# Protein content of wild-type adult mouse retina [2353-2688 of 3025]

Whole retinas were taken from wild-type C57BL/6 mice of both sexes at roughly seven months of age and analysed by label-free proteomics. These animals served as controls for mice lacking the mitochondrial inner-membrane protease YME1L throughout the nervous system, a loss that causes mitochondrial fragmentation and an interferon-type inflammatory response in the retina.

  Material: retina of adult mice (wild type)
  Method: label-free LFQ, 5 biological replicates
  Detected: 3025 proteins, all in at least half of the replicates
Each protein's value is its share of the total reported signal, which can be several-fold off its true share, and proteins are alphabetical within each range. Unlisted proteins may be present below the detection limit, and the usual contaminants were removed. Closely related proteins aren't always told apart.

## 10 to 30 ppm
  Abhd11 sn-1-specific diacylglycerol lipase ABHD11
  Abhd16a Phosphatidylserine lipase ABHD16A
  Abhd6 Monoacylglycerol lipase ABHD6
  Abi1 Abl interactor 1
  Acot1 Acyl-coenzyme A thioesterase 1
  Acsf2 Medium-chain acyl-CoA ligase ACSF2, mitochondrial
  Adarb1 Double-stranded RNA-specific editase 1
  Ado 2-aminoethanethiol dioxygenase
  Adpgk ADP-dependent glucokinase
  Agk Acylglycerol kinase, mitochondrial
  Ahctf1 Protein ELYS
  Akap8l A-kinase anchor protein 8-like
  Akr1b8 Aldose reductase-related protein 2
  Amacr Alpha-methylacyl-CoA racemase
  Amdhd2 N-acetylglucosamine-6-phosphate deacetylase
  Ankrd33b Ankyrin repeat domain-containing protein 33B
  Ap1m1 AP-1 complex subunit mu-1
  Ap3s2 AP-3 complex subunit sigma-2
  Apip Methylthioribulose-1-phosphate dehydratase
  Apoa2 Apolipoprotein A-II
  Aprt Adenine phosphoribosyltransferase
  Arf6 ADP-ribosylation factor 6
  Arih1 E3 ubiquitin-protein ligase ARIH1
  Armc6 Armadillo repeat-containing protein 6
  Arr3 Arrestin-C
  Asap2 Arf-GAP with SH3 domain, ANK repeat and PH domain-containing protein 2
  Atp6ap2 Renin receptor
  Aup1 Lipid droplet-regulating VLDL assembly factor AUP1
  Borcs7 BLOC-1-related complex subunit 7
  Bpgm Bisphosphoglycerate mutase
  Cad Multifunctional protein CAD
  Camsap2 Calmodulin-regulated spectrin-associated protein 2
  Cav1 Caveolin-1
  Ccdc136 Coiled-coil domain-containing protein 136
  Ccdc85c Coiled-coil domain-containing protein 85C
  Ccdc9 Coiled-coil domain-containing protein 9
  Cdk13 Cyclin-dependent kinase 13
  Cds1 Phosphatidate cytidylyltransferase 1
  Cebpzos Protein CEBPZOS
  Cep170 Centrosomal protein of 170 kDa
  Cfap20 Cilia- and flagella-associated protein 20
  Champ1 Chromosome alignment-maintaining phosphoprotein 1
  Chkb Choline/ethanolamine kinase
  Chlsn Cholesin
  Chp1 Calcineurin B homologous protein 1
  Clcn3 H(+)/Cl(-) exchange transporter 3
  Clic6 Chloride intracellular channel protein 6
  Cnot2 CCR4-NOT transcription complex subunit 2
  Cnot9 CCR4-NOT transcription complex subunit 9
  Cntnap1 Contactin-associated protein 1
  Coasy Bifunctional coenzyme A synthase
  Comt Catechol O-methyltransferase
  Coq9 Ubiquinone biosynthesis protein COQ9, mitochondrial
  Crygc Gamma-crystallin C
  Cwc27 Spliceosome-associated protein CWC27 homolog
  Dcaf8 DDB1- and CUL4-associated factor 8
  Dcakd Dephospho-CoA kinase domain-containing protein
  Denr Density-regulated protein
  Dhodh Dihydroorotate dehydrogenase (quinone), mitochondrial
  Dhrs4 Dehydrogenase/reductase SDR family member 4
  Dlgap4 Disks large-associated protein 4
  Dnaja3 DnaJ homolog subfamily A member 3, mitochondrial
  Dnajb6 DnaJ homolog subfamily B member 6
  Dnajc19 Mitochondrial import inner membrane translocase subunit TIM14
  Dnmt1 DNA (cytosine-5)-methyltransferase 1
  Dst Dystonin
  Efnb1 Ephrin-B1
  Egflam Pikachurin
  Ehbp1 EH domain-binding protein 1
  Eif2b4 Translation initiation factor eIF2B subunit delta
  Eif3k Eukaryotic translation initiation factor 3 subunit K
  Elp3 Elongator complex protein 3
  Eml3 Echinoderm microtubule-associated protein-like 3
  Endod1 Endonuclease domain-containing 1 protein
  Endog Endonuclease G, mitochondrial
  Eny2 Transcription and mRNA export factor ENY2
  Espn Espin
  Faf1 FAS-associated factor 1
  Fgf2 Fibroblast growth factor 2
  Folh1 Glutamate carboxypeptidase 2
  Fuom Fucose mutarotase
  Gabra1 Gamma-aminobutyric acid receptor subunit alpha-1
  Galk1 Galactokinase
  Gapvd1 GTPase-activating protein and VPS9 domain-containing protein 1
  Gcat 2-amino-3-ketobutyrate coenzyme A ligase, mitochondrial
  Gclm Glutamate--cysteine ligase regulatory subunit
  Gga1 ADP-ribosylation factor-binding protein GGA1
  Gldc Glycine dehydrogenase (decarboxylating), mitochondrial
  Gmppb Mannose-1-phosphate guanylyltransferase catalytic subunit beta
  Gns N-acetylglucosamine-6-sulfatase
  Golga4 Golgin subfamily A member 4
  Gpatch11 G patch domain-containing protein 11
  Gsk3a Glycogen synthase kinase-3 alpha
  Gstt2 Glutathione S-transferase theta-2
  Gtf2a1 Transcription initiation factor IIA subunit 1
  Gtf2e1 General transcription factor IIE subunit 1
  Gtf3c2 General transcription factor 3C polypeptide 2
  Hexim1 Protein HEXIM1
  Higd2a HIG1 domain family member 2A
  Hkdc1 Hexokinase HKDC1
  Hmbs Porphobilinogen deaminase
  Hmg20a High mobility group protein 20A
  Hpcal4 Hippocalcin-like protein 4
  Inpp4a Inositol polyphosphate-4-phosphatase type I A
  Irf2bpl Probable E3 ubiquitin-protein ligase IRF2BPL
  Isca1 Iron-sulfur cluster assembly 1 homolog, mitochondrial
  Iscu Iron-sulfur cluster assembly enzyme ISCU
  Itgb1 Integrin beta-1
  Kcnab2 Voltage-gated potassium channel subunit beta-2
  Kcnv2 Potassium voltage-gated channel subfamily V member 2
  Kif3a Kinesin-like protein KIF3A
  Klc2 Kinesin light chain 2
  Lage3 EKC/KEOPS complex subunit Lage3
  Lamtor3 Ragulator complex protein LAMTOR3
  Lars2 Probable leucine--tRNA ligase, mitochondrial
  Lemd3 Inner nuclear membrane protein Man1
  Leo1 RNA polymerase-associated protein LEO1
  Lrit1 Leucine-rich repeat, immunoglobulin-like domain and transmembrane domain-containing protein 1
  Magi1 Membrane-associated guanylate kinase, WW and PDZ domain-containing protein 1
  Map2k2 Dual specificity mitogen-activated protein kinase kinase 2
  Map7d1 MAP7 domain-containing protein 1
  Mavs Mitochondrial antiviral-signaling protein
  Mccc1 Methylcrotonoyl-CoA carboxylase subunit alpha, mitochondrial
  Mcee Methylmalonyl-CoA epimerase, mitochondrial
  Mdga2 MAM domain-containing glycosylphosphatidylinositol anchor protein 2
  Mdp1 Magnesium-dependent phosphatase 1
  Mepce 7SK snRNA methylphosphate capping enzyme
  Mfge8 Lactadherin
  Micu1 Calcium uptake protein 1, mitochondrial
  Mindy2 Ubiquitin carboxyl-terminal hydrolase MINDY-2
  Mlec Malectin
  Mogs Mannosyl-oligosaccharide glucosidase
  Morf4l1 Mortality factor 4-like protein 1
  Mpi Mannose-6-phosphate isomerase
  Mrgbp MRG/MORF4L-binding protein
  Mtap S-methyl-5'-thioadenosine phosphorylase
  Mtch1 Mitochondrial carrier homolog 1
  Mtx1 Metaxin-1
  Naa25 N-alpha-acetyltransferase 25, NatB auxiliary subunit
  Ncald Neurocalcin-delta
  Nckap1 Nck-associated protein 1
  Ndufab1 Acyl carrier protein, mitochondrial
  Ndufaf4 NADH dehydrogenase [ubiquinone] 1 alpha subcomplex assembly factor 4
  Nelfa Negative elongation factor A
  Nelfe Negative elongation factor E
  Nfya Nuclear transcription factor Y subunit alpha
  Nid2 Nidogen-2
  Nisch Nischarin
  Nme3 Nucleoside diphosphate kinase 3
  Nop10 H/ACA ribonucleoprotein complex subunit 3
  Nqo1 NAD(P)H dehydrogenase [quinone] 1
  Nqo2 Ribosyldihydronicotinamide dehydrogenase [quinone]
  Nub1 NEDD8 ultimate buster 1
  Nudcd3 NudC domain-containing protein 3
  Nudt3 Diphosphoinositol polyphosphate phosphohydrolase 1
  Nup133 Nuclear pore complex protein Nup133
  Nup155 Nuclear pore complex protein Nup155
  Osbpl6 Oxysterol-binding protein-related protein 6
  Oxsr1 Serine/threonine-protein kinase OSR1
  Paat ATPase PAAT
  Pals1 Protein PALS1
  Papss1 Bifunctional 3'-phosphoadenosine 5'-phosphosulfate synthase 1
  Pawr PRKC apoptosis WT1 regulator protein
  Pax6 Paired box protein Pax-6
  Pbrm1 Protein polybromo-1
  Pcsk1n ProSAAS
  Pdcd10 Programmed cell death protein 10
  Pdcd4 Programmed cell death protein 4
  Pds5a Sister chromatid cohesion protein PDS5 homolog A
  Pef1 Peflin
  Pepd Xaa-Pro dipeptidase
  Pex19 Peroxisomal biogenesis factor 19
  Pfkfb2 6-phosphofructo-2-kinase/fructose-2,6-bisphosphatase 2
  Phax Phosphorylated adapter RNA export protein
  Phf8 Histone lysine demethylase PHF8
  Pi4ka Phosphatidylinositol 4-kinase alpha
  Pip4k2a Phosphatidylinositol 5-phosphate 4-kinase type-2 alpha
  Plaa Phospholipase A-2-activating protein
  Plcb1 1-phosphatidylinositol 4,5-bisphosphate phosphodiesterase beta-1
  Plch2 1-phosphatidylinositol 4,5-bisphosphate phosphodiesterase eta-2
  Plppr4 Phospholipid phosphatase-related protein type 4
  Plxna1 Plexin-A1
  Poc5 Centrosomal protein POC5
  Polb DNA polymerase beta
  Polr2d DNA-directed RNA polymerase II subunit RPB4
  Polr2h DNA-directed RNA polymerases I, II, and III subunit RPABC3
  Pon1 Serum paraoxonase/arylesterase 1
  Ppfia3 Liprin-alpha-3
  Ppp1cb Serine/threonine-protein phosphatase PP1-beta catalytic subunit
  Ppp1r12a Protein phosphatase 1 regulatory subunit 12A
  Ppp1r21 Protein phosphatase 1 regulatory subunit 21
  Ppp2r5c Serine/threonine-protein phosphatase 2A 56 kDa regulatory subunit gamma isoform
  Ppp6r3 Serine/threonine-protein phosphatase 6 regulatory subunit 3
  Ppt1 Palmitoyl-protein thioesterase 1
  Prkaa1 5'-AMP-activated protein kinase catalytic subunit alpha-1
  Prodh Proline dehydrogenase 1, mitochondrial
  Prorsd1 Prolyl-tRNA synthetase associated domain-containing protein 1
  Prxl2b Prostamide/prostaglandin F synthase
  Psmd8 26S proteasome non-ATPase regulatory subunit 8
  Psme2 Proteasome activator complex subunit 2
  Ptpn2 Tyrosine-protein phosphatase non-receptor type 2
  Ptpra Receptor-type tyrosine-protein phosphatase alpha
  Rab11fip5 Rab11 family-interacting protein 5
  Rab28 Ras-related protein Rab-28
  Rasgrf2 Ras-specific guanine nucleotide-releasing factor 2
  Raver1 Ribonucleoprotein PTB-binding 1
  Rax Retinal homeobox protein Rx
  Rbfox2 RNA binding protein fox-1 homolog 2
  Rbm27 RNA-binding protein 27
  Rcor3 REST corepressor 3
  Reep5 Receptor expression-enhancing protein 5
  Reps1 RalBP1-associated Eps domain-containing protein 1
  Rexo2 Oligoribonuclease, mitochondrial
  Rimoc1 RAB7A-interacting MON1-CCZ1 complex subunit 1
  Rims3 Regulating synaptic membrane exocytosis protein 3
  Ring1 E3 ubiquitin-protein ligase RING1
  Rnpep Aminopeptidase B
  Rpl22l1 Ribosomal protein eL22-like 1
  Rprd2 Regulation of nuclear pre-mRNA domain-containing protein 2
  S100a13 Protein S100-A13
  Samd7 Sterile alpha motif domain-containing protein 7
  Sap30bp SAP30-binding protein
  Selenom Selenoprotein M
  Senp7 Sentrin-specific protease 7
  Serpinb6 Serpin B6
  Skic8 Superkiller complex protein 8
  Slc12a2 Solute carrier family 12 member 2
  Slc1a4 Neutral amino acid transporter A
  Slc25a1 Tricarboxylate transport protein, mitochondrial
  Smad3/Smad2/Smad9 Mothers against decapentaplegic homolog 3
  Sorbs1 Sorbin and SH3 domain-containing protein 1
  Sp3 Transcription factor Sp3
  Spart Spartin
  Spats2 Spermatogenesis-associated serine-rich protein 2
  Spcs2 Signal peptidase complex subunit 2
  Srek1 Splicing regulatory glutamine/lysine-rich protein 1
  Srgap1 SLIT-ROBO Rho GTPase-activating protein 1
  Srp19 Signal recognition particle 19 kDa protein
  Ssu72 RNA polymerase II subunit A C-terminal domain phosphatase SSU72
  Stac2 SH3 and cysteine-rich domain-containing protein 2
  Stxbp6 Syntaxin-binding protein 6
  Surf6 Surfeit locus protein 6
  Svip Small VCP/p97-interacting protein
  Syf2 Pre-mRNA-splicing factor SYF2
  Tagln2 Transgelin-2
  Tamm41 Phosphatidate cytidylyltransferase, mitochondrial
  Tbl2 Transducin beta-like protein 2
  Tceal1 Transcription elongation factor A protein-like 1
  Terf2 Telomeric repeat-binding factor 2
  Tfrc Transferrin receptor protein 1
  Tgm2 Protein-glutamine gamma-glutamyltransferase 2
  Them4 Acyl-coenzyme A thioesterase THEM4
  Thoc1 THO complex subunit 1
  Tinagl1 Tubulointerstitial nephritis antigen-like
  Tkfc Triokinase/FMN cyclase
  Tmed4 Transmembrane emp24 domain-containing protein 4
  Tmx4 Thioredoxin-related transmembrane protein 4
  Tnks1bp1 182 kDa tankyrase-1-binding protein
  Tprkb EKC/KEOPS complex subunit Tprkb
  Trafd1 TRAF-type zinc finger domain-containing protein 1
  Trappc3 Trafficking protein particle complex subunit 3
  Trip12 E3 ubiquitin-protein ligase TRIP12
  Trmt5 tRNA (guanine(37)-N(1))-methyltransferase
  Tst Thiosulfate sulfurtransferase
  Ttc7b Tetratricopeptide repeat protein 7B
  Tub Tubby protein
  Ubac2 Ubiquitin-associated domain-containing protein 2
  Ube3a Ubiquitin-protein ligase E3A
  Ubfd1 Ubiquitin domain-containing protein UBFD1
  Ufd1 Ubiquitin recognition factor in ER-associated degradation protein 1
  Ufl1 E3 UFM1-protein ligase 1
  Umps Uridine 5'-monophosphate synthase
  Uprt Uracil phosphoribosyltransferase homolog
  Uqcc1 Ubiquinol-cytochrome c reductase complex assembly factor 1
  Usp47 Ubiquitin carboxyl-terminal hydrolase 47
  Vac14 Protein VAC14 homolog
  Vps4b Vacuolar protein sorting-associated protein 4B
  Vrk3 Serine/threonine-protein kinase VRK3
  Wac WW domain-containing adapter protein with coiled-coil
  Wdr77 Methylosome protein WDR77
  Wwox WW domain-containing oxidoreductase
  Xpo5 Exportin-5
  Xrcc5 X-ray repair cross-complementing protein 5
  Xrcc6 X-ray repair cross-complementing protein 6
  Ythdf3 YTH domain-containing family protein 3
  Zc3h15 Zinc finger CCCH domain-containing protein 15
  Zfp91 E3 ubiquitin-protein ligase ZFP91
  Znf281 Zinc finger protein 281
  Znf385b Zinc finger protein 385B

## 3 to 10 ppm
  Agpat1 1-acyl-sn-glycerol-3-phosphate acyltransferase alpha
  Akap9 A-kinase anchor protein 9
  Appl2 DCC-interacting protein 13-beta
  Cmc1 COX assembly mitochondrial protein homolog
  Cnst Consortin
  Cpne5 Copine-5
  Cpsf1 Cleavage and polyadenylation specificity factor subunit 1
  Cpsf2 Cleavage and polyadenylation specificity factor subunit 2
  Custos Protein CUSTOS
  Ddx56 Probable ATP-dependent RNA helicase DDX56
  Dkk3 Dickkopf-related protein 3
  Dpm1 Dolichol-phosphate mannosyltransferase subunit 1
  Efr3a Protein EFR3 homolog A
  Ephb2 Ephrin type-B receptor 2
  Exoc7 Exocyst complex component 7
  Fdxr NADPH:adrenodoxin oxidoreductase, mitochondrial
  Fhod3 FH1/FH2 domain-containing protein 3
  Foxk1 Forkhead box protein K1
  Gosr2 Golgi SNAP receptor complex member 2
  Grm6 Metabotropic glutamate receptor 6
  Igf1r Insulin-like growth factor 1 receptor
  Kcmf1 E3 ubiquitin-protein ligase KCMF1
  Npepl1 Probable aminopeptidase NPEPL1
  Nsun2 RNA cytosine C(5)-methyltransferase NSUN2
  Nt5c3a Cytosolic 5'-nucleotidase 3A
  Nup62 Nuclear pore glycoprotein p62
  Pacsin3 Protein kinase C and casein kinase II substrate protein 3
  Pitpnm3 Membrane-associated phosphatidylinositol transfer protein 3
  Ppip5k1 Inositol hexakisphosphate and diphosphoinositol-pentakisphosphate kinase 1
  Prune2 Protein prune homolog 2
  Psd PH and SEC7 domain-containing protein 1
  Rab3gap1 Rab3 GTPase-activating protein catalytic subunit
  Rab8a Ras-related protein Rab-8A
  Rae1 mRNA export factor
  Rbpms RNA-binding protein with multiple splicing
  Rpa3 Replication protein A 14 kDa subunit
  Slc4a3 Anion exchange protein 3
  Smarcd2 SWI/SNF-related matrix-associated actin-dependent regulator of chromatin subfamily D member 2
  Syt7 Synaptotagmin-7
  Timm8b Mitochondrial import inner membrane translocase subunit Tim8 B
  Traf3ip3 TRAF3-interacting JNK-activating modulator
  Vps36 Vacuolar protein-sorting-associated protein 36
  Vti1b Vesicle transport through interaction with t-SNAREs homolog 1B
  Vwa1 von Willebrand factor A domain-containing protein 1
  Wfs1 Wolframin
  Wnk2 Serine/threonine-protein kinase WNK2
  Yif1b Protein YIF1B